TG 16:1_18:2_20:3

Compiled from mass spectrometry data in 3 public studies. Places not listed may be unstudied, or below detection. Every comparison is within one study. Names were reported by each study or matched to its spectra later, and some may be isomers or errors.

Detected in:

- liver (Mus musculus)  1 study
- pancreatic tumor cancer cells (Mus musculus)  1 study

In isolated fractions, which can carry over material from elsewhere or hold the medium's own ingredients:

- skeletal muscle, mitochondria (Mus musculus)  1 study